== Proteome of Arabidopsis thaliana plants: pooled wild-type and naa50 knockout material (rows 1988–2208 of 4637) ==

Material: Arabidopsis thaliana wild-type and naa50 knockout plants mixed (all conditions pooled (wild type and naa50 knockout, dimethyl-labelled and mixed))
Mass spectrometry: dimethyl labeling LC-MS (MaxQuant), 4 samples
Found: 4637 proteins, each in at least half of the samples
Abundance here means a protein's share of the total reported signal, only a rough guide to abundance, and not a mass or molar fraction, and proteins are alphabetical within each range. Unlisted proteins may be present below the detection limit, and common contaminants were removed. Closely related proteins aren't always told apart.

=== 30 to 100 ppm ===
4CL1, 4-coumarate--CoA ligase 1
AAO1, Indole-3-acetaldehyde oxidase
AARE, Acylamino-acid-releasing enzyme
ABCB25, ABC transporter B family member 25, mitochondrial
ACLB-2, ATP-citrate synthase beta chain protein 2
ACP3/ACP2, Acyl carrier protein 3, chloroplastic
AKHSDH2, Bifunctional aspartokinase/homoserine dehydrogenase 2, chloroplastic
ALDH10A9, Aminoaldehyde dehydrogenase ALDH10A9, peroxisomal
APP1, Aminopeptidase P1
ARA1, L-arabinokinase
AT1G04530.1, tetratricopeptide repeat 4
At1g07040, 2-oxoadipate dioxygenase/decarboxylase, chloroplastic
AT1G09850.1, xylem bark cysteine peptidase 3
At1g12800, S1 domain-containing RBP
At1g17620, (thale cress) hypothetical protein
At1g21680, DPP6 N-terminal domain-like protein
At1g27020, 2-oxoadipate dioxygenase/decarboxylase
At1g29470, Probable methyltransferase PMT24
At1g30700, Berberine bridge enzyme-like 8
At1g30720, Berberine bridge enzyme-like 10
AT1G31160, HISTIDINE TRIAD NUCLEOTIDE-BINDING 2
At1g33810, Uncharacterized protein
At1g43190, Polypyrimidine tract-binding protein homolog 3
At1g43560, Thioredoxin Y2, chloroplastic
At1g54220, Dihydrolipoyllysine-residue acetyltransferase component 3 of pyruvate dehydrogenase complex, mitochondrial
At1g55160, WAS/WASL-interacting family protein
At1g63610, Uncharacterized protein
At1g64710, Alcohol dehydrogenase-like 4
At1g66430, Probable fructokinase-6, chloroplastic
At1g72170, MICOS complex subunit Mic10
At1g73230, Nascent polypeptide-associated complex subunit beta
At1g75220, Sugar transporter ERD6-like 6
At2g18110, Elongation factor 1-delta 2
At2g25830, Probable transcriptional regulatory protein At2g25830
At2g25970, K Homology domain-containing protein
At2g29320, Tropinone reductase homolog At2g29320
AT2G29720.1
At2g36580, Pyruvate kinase
At2g37240, Thioredoxin-like protein AAED1, chloroplastic
At2g47970, NPL4-like protein 2
AT2S2, 2S seed storage protein 2
AT3G04260.1, plastid transcriptionally active 3,PIGMENT DEFECTIVE 324
At3g04600, Tryptophan--tRNA ligase, cytoplasmic
At3g13560, Glucan endo-1,3-beta-glucosidase 4
At3g19340, Aminopeptidase (DUF3754)
At3g20680, (thale cress) hypothetical protein
At3g22845, Transmembrane emp24 domain-containing protein p24beta3
At3g45190, SIT4 phosphatase-associated family protein
At3g54760, Dentin sialophosphoprotein-like protein
AT3G56130, BCCP-Like Protein 3
At3g62110, AT3g62110
At4g01883, Coenzyme Q-binding protein COQ10 START domain-containing protein
At4g02580, NADH dehydrogenase [ubiquinone] flavoprotein 2, mitochondrial
At4g12600, Ribosomal protein L7Ae/L30e/S12e/Gadd45 family protein
At4g15545, Uncharacterized protein At4g15545
At4g17260, L-lactate dehydrogenase
At4g18030, Probable methyltransferase PMT14
At4g24780, Probable pectate lyase 18
At4g24930, Thylakoid lumenal 17.9 kDa protein, chloroplastic
At4g28740, LOW PSII ACCUMULATION-like protein
At4g29670, Thioredoxin-like 2-2, chloroplastic
AT4G30720.1, PIGMENT DEFECTIVE 327
At4g31140, Glucan endo-1,3-beta-glucosidase 5
At4g33625, At4g33625
At5g04885, Uncharacterized protein At5g04885
AT5G10330.8, EMBRYO DEFECTIVE 2196,HISTIDINOL PHOSPHATE AMINOTRANSFERASE 1,HISTIDINE BIOSYNTHESIS 6A,histidinol phosphate aminotransferase 1
At5g11770, NADH dehydrogenase [ubiquinone] iron-sulfur protein 7, mitochondrial
At5g12950, Proline-tRNA ligase (DUF1680)
At5g13850, Nascent polypeptide-associated complex subunit alpha-like protein 3
At5g21105, L-ascorbate oxidase
AT5G42150.1
AT5G43960.2
At5g46580, Pentatricopeptide repeat-containing protein At5g46580, chloroplastic
At5g53140, Probable protein phosphatase 2C 76
At5g53850, Probable bifunctional methylthioribulose-1-phosphate dehydratase/enolase-phosphatase E1
At5g58090, Glucan endo-1,3-beta-glucosidase 6
At5g58110, AT5g58110/k21l19_90
At5g58490, NAD-dependent epimerase/dehydratase domain-containing protein
ATAB2, Protein TAB2 homolog, chloroplastic
AXS2, UDP-D-apiose/UDP-D-xylose synthase 2
BCE2, Lipoamide acyltransferase component of branched-chain alpha-keto acid dehydrogenase complex, mitochondrial
BGAL2, Beta-galactosidase 2
BGLU26, Beta-glucosidase 26, peroxisomal
BGLU42, Beta-glucosidase 42
BGLU9/BGLU10, Beta-glucosidase 9
CGS1, Cystathionine gamma-synthase 1, chloroplastic
CHL, Chloroplastic lipocalin
CLC-A, Chloride channel protein CLC-a
CLC2, Clathrin light chain 2
CLH1, Chlorophyllase-1
CLPP2, ATP-dependent Clp protease proteolytic subunit 2, mitochondrial
CPK32, Calcium-dependent protein kinase 32
CPN60B3, Chaperonin 60 subunit beta 3, chloroplastic
CYP19-2, Peptidyl-prolyl cis-trans isomerase CYP19-2
CYP21-4, Peptidyl-prolyl cis-trans isomerase CYP21-4
CYP72A11, Cytochrome P450 72A11
CYP83A1, Cytochrome P450 83A1
DDB1A, DNA damage-binding protein 1a
DDI1, Protein DNA-DAMAGE INDUCIBLE 1
DHS1, Phospho-2-dehydro-3-deoxyheptonate aldolase 1, chloroplastic
DPE1, 4-alpha-glucanotransferase DPE1, chloroplastic/amyloplastic
DRG1/DRG2, Developmentally-regulated G-protein 1
DRP2A, Dynamin-2A
E1-BETA-2, Pyruvate dehydrogenase E1 component subunit beta-3, chloroplastic
EDS1, Protein EDS1
EGC2, EG45-like domain containing protein 2
EXL3, Protein EXORDIUM-like 3
EXPA6, Expansin-A6
FAD7, sn-2 acyl-lipid omega-3 desaturase (ferredoxin), chloroplastic
FC2, Ferrochelatase-2, chloroplastic
FIP1, GEM-like protein 1
FKBP17-2, Peptidyl-prolyl cis-trans isomerase FKBP17-2, chloroplastic
FYPP1/FYPP3, Phytochrome-associated serine/threonine-protein phosphatase 1
GAPC2, Glyceraldehyde-3-phosphate dehydrogenase GAPC2, cytosolic
GAPCP1, Glyceraldehyde-3-phosphate dehydrogenase GAPCP1, chloroplastic
GASA9, Gibberellin-regulated protein 9
GATA, Glutamyl-tRNA(Gln) amidotransferase subunit A, chloroplastic/mitochondrial
GPX5, Probable glutathione peroxidase 5
GRXC1, Glutaredoxin-C1
GRXS14, Monothiol glutaredoxin-S14, chloroplastic
GSNAP, Gamma-soluble NSF attachment protein
GSTU13, Glutathione S-transferase U13
GSTU18, Glutathione S-transferase U18
GSTU27, Glutathione S-transferase U27
GSTZ1, Glutathione S-transferase Z1
HEN2, DExH-box ATP-dependent RNA helicase DExH10
HOP1, Hsp70-Hsp90 organizing protein 1
HOP2, Hsp70-Hsp90 organizing protein 2
HP30-2, Chloroplastic import inner membrane translocase subunit HP30-2
HSK, Homoserine kinase
IDH2, Isocitrate dehydrogenase [NAD] regulatory subunit 2, mitochondrial
IF3-4, Translation initiation factor IF3-4, chloroplastic
IMPL1, Phosphatase IMPL1, chloroplastic
IPP2, Isopentenyl-diphosphate Delta-isomerase II, chloroplastic
ISPH, 4-hydroxy-3-methylbut-2-enyl diphosphate reductase, chloroplastic
JAL22, Jacalin-related lectin 22
LHCA6, Photosystem I chlorophyll a/b-binding protein 6, chloroplastic
LOG8, Cytokinin riboside 5'-monophosphate phosphoribohydrolase LOG8
LRR-RLK, Probable leucine-rich repeat receptor-like serine/threonine-protein kinase At3g14840
LTP10, Non-specific lipid-transfer protein 10
MAM1, Methylthioalkylmalate synthase 1, chloroplastic
MIC60, MICOS complex subunit MIC60, mitochondrial
NAA10, N-terminal acetyltransferase A complex catalytic subunit NAA10
NAP1;3, Nucleosome assembly protein 1;3
NDB2, External alternative NAD(P)H-ubiquinone oxidoreductase B2, mitochondrial
ndhA, NAD(P)H-quinone oxidoreductase subunit 1, chloroplastic
NHD1, Sodium/proton antiporter 1
NOL, Chlorophyll(ide) b reductase NOL, chloroplastic
NPF8.3, Protein NRT1/ PTR FAMILY 8.3
NUDT7, Nudix hydrolase 7
NUP155, Nuclear pore complex protein NUP155
NUP93A, Nuclear pore complex protein NUP93A
OST1B, Dolichyl-diphosphooligosaccharide--protein glycosyltransferase subunit 1B
OVA5, Lysine--tRNA ligase, chloroplastic/mitochondrial
P2, NADP-dependent alkenal double bond reductase P2
P67, Pentatricopeptide repeat-containing protein At4g16390, chloroplastic
PAP85, Vicilin-like seed storage protein At3g22640
PAP9, Probable plastid-lipid-associated protein 9, chloroplastic
PAPP5, Serine/threonine-protein phosphatase 5
PDIL5-2, Protein disulfide-isomerase 5-2
PECT1, Ethanolamine-phosphate cytidylyltransferase
PER21, Peroxidase 21
PER31, Peroxidase 31
PEX11C, Peroxisomal membrane protein 11C
PEX14, Peroxisomal membrane protein PEX14
PFK5, ATP-dependent 6-phosphofructokinase 5, chloroplastic
PHOS32, Universal stress protein PHOS32
PIFI, Protein POST-ILLUMINATION CHLOROPHYLL FLUORESCENCE INCREASE, chloroplastic
PIN1, Peptidyl-prolyl cis-trans isomerase Pin1
PLP1, Patatin-like protein 1
PLSP1, Chloroplast processing peptidase
PMAT1, Phenolic glucoside malonyltransferase 1
PMD2, Peroxisomal and mitochondrial division factor 2
PNSL2, Photosynthetic NDH subunit of lumenal location 2, chloroplastic
PPD1, PsbP domain-containing protein 1, chloroplastic
PPD3, PsbP domain-containing protein 3, chloroplastic
PROC1, Pyrroline-5-carboxylate reductase
PRP19A, Pre-mRNA-processing factor 19 homolog 1
RABA2C/RABA2B, Ras-related protein RABA2c
RABE1D, Ras-related protein RABE1d
RABG3E, Ras-related protein RABG3e
RAD23D, Ubiquitin receptor RAD23d
RAF24, RAF-like serine/threonine-protein kinase 24
RBSK, Ribokinase
RD19C, Probable cysteine protease RD19C
RIBA3, Monofunctional riboflavin biosynthesis protein RIBA 3, chloroplastic
RNC1, Ribonuclease III domain-containing protein RNC1, chloroplastic
RPL13AD, Large ribosomal subunit protein uL13w
RPL13D, Large ribosomal subunit protein eL13x
RPL18B, Large ribosomal subunit protein eL18y
RPL19B, Large ribosomal subunit protein eL19z
RPS21C, Small ribosomal subunit protein eS21y
RPS25E/RPS25A, Small ribosomal subunit protein eS25w
RPT2, Root phototropism protein 2
SAD2, Importin beta-like SAD2
SAM2, S-adenosylmethionine synthase 2
SCPL26, Serine carboxypeptidase-like 26
SDH2-2, Succinate dehydrogenase [ubiquinone] iron-sulfur subunit 2, mitochondrial
SDP6, Glycerol-3-phosphate dehydrogenase SDP6, mitochondrial
SEC24C, Protein transport protein SEC24 C
SEC6, Exocyst complex component SEC6
SPDSYN2, Spermidine synthase 2
SPS2, Solanesyl diphosphate synthase 2, chloroplastic
STR11, Rhodanese-like domain-containing protein 11, chloroplastic
STR16, Thiosulfate sulfurtransferase 16, chloroplastic
SUFE1, SufE-like protein 1, chloroplastic/mitochondrial
SWO1, Protein SWOLLEN 1
SYCO, Cysteine--tRNA ligase, chloroplastic/mitochondrial
TPS8, Probable alpha,alpha-trehalose-phosphate synthase [UDP-forming] 8
TRZ3, tRNase Z TRZ3, mitochondrial
UBC36, Ubiquitin-conjugating enzyme E2 36
UCRY, Cytochrome b-c1 complex subunit 10, mitochondrial
UGT74B1, UDP-glycosyltransferase 74B1
UGT87A2, UDP-glycosyltransferase 87A2
UMK3, UMP-CMP kinase 3
VIK, Serine/threonine-protein kinase VIK
VPS29, Vacuolar protein sorting-associated protein 29
VPS32.1, Vacuolar protein sorting-associated protein 32 homolog 1
VSR1, Vacuolar-sorting receptor 1
VTI11, Vesicle transport v-SNARE 11
WLIM1, LIM domain-containing protein WLIM1